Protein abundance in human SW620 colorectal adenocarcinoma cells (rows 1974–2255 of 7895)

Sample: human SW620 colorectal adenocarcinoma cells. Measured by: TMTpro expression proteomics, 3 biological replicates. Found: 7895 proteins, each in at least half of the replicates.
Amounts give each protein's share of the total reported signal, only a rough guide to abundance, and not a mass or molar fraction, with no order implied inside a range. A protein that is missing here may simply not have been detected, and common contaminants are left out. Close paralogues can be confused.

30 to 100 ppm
  AATF
  ABCC1
  ABHD11
  ABI1
  ACBD3
  ACSL1
  ACTG1
  ADD3
  AGO2
  AKAP8L
  ALDH1A3
  ALDH3A2
  ANAPC7
  ANKRD17
  APIP
  APP
  APPL1
  ARHGAP4
  ARHGEF7
  ARL6IP1
  ARMC1
  ATP5F1D
  ATP6V1C1
  BAIAP2L1
  BAZ1A
  BDH1
  BIRC6
  BLVRB
  BOLA2
  BPTF
  BRD4
  BTAF1
  C11orf98
  CAB39L
  CASP3
  CCDC124
  CD151
  CD2BP2
  CDC123
  CDH1
  CDK12
  CEP170
  CHAMP1
  CHID1
  CHMP1A
  CHMP2A
  CHMP2B
  CMTR1
  CPD
  CPSF2
  CREBBP
  CSNK2B
  CSTF1
  CTCF
  CTSA
  CTSB
  CWC27
  DBR1
  DBT
  DCAF13
  DDX20
  DDX52
  DHCR7
  DHODH
  DHPS
  DHX29
  DHX33
  DIAPH2
  DIMT1
  DIP2B
  DNAAF10
  DNPH1
  DPP9
  DTD1
  ECI2
  EIF2B1
  EIF2B2
  ELOB
  EMC2
  EMD
  ENSA
  EPS15L1
  EPS8L3
  ERMP1
  EXOC1
  EXOC5
  EXOSC5
  FAF2
  FAHD2A
  FANCI
  FERMT1
  FERMT2
  FKBP11
  FOLR1
  GABARAPL2
  GABPA
  GALE
  GAPVD1
  GATAD2A
  GATAD2B
  GCC2
  GCDH
  GDAP1
  GET3
  GIT1
  GNL3L
  GOLPH3
  GPHN
  H6PD
  HDAC4
  HDGFL2
  HELLS
  HM13
  HPCAL1
  HPDL
  ILKAP
  INTS1
  IPO9
  KDM3B
  KIF21A
  KIF3C
  KNTC1
  L1CAM
  LPP
  LRRC40
  LSS
  LYPLA1
  MAGT1
  MAIP1
  MAP2K3
  MAPKAPK3
  MARCKS
  MCU
  MEMO1
  MGME1
  MID1
  MIPEP
  MME
  MMUT
  MOB4
  MOV10
  MPRIP
  MRPL4
  MRPL44
  MRPL45
  MRPL47
  MRPL49
  MRPL53
  MRPS28
  MRPS30
  MSH3
  MYO5A
  MYO9B
  NAA35
  NCBP2
  NCLN
  NDRG3
  NDUFB5
  NDUFS4
  NDUFS5
  NEK9
  NIT2
  NMD3
  NT5C2
  NT5DC3
  NUCB2
  NUDT19
  NUP54
  OXSR1
  P4HA1
  PALS2
  PAPOLA
  PATL1
  PDCD10
  PDE12
  PFDN5
  PFN2
  PGRMC1
  PHAX
  PHF3
  PHIP
  PIR
  PLPBP
  POLD2
  POLDIP2
  POLR2E
  POLRMT
  POP1
  PPIL3
  PPIL4
  PPP3CA
  PREPL
  PRIM1
  PRKRA
  PRPF38A
  PRRC1
  PSMB3
  PSME3IP1
  PSME4
  PSMG2
  PTGES2
  PTPN23
  PTPN6
  PYM1
  QSOX2
  QTRT2
  RAB13
  RAB5IF
  RAP1GDS1
  RBBP6
  RBM15
  RBM34
  RELA
  RFC3
  RFC5
  RNASEH2B
  RP2
  RPRD2
  RRM2
  RRP15
  RSBN1L
  RTF1
  RTKN
  SCAF11
  SCARB2
  SCYL2
  SETD3
  SLC25A1
  SLC38A1
  SLC4A1AP
  SMARCE1
  SNRPD1
  SP1
  SREK1
  SRFBP1
  SRPK2
  SRPRB
  SRSF4
  STRBP
  STRN
  STXBP3
  SYAP1
  SYT1
  TACC1
  TCEAL4
  TCF20
  TERF2IP
  TGOLN2
  THEM6
  THOC3
  THOC7
  TIMM10
  TM9SF4
  TMED7
  TMT1B
  TOMM22
  TP53I3
  TPD52
  TPP1
  TRIP11
  TRMT61A
  TSFM
  TUBGCP2
  UBA3
  UBE2Z
  UBR7
  UBXN1
  UCHL3
  USP11
  UTP18
  VPS4B
  WAPL
  WASHC5
  WBP2
  WDR4
  WDR77
  XAB2
  XPO4
  XRCC1
  ZCCHC8
  ZNF706
  ZW10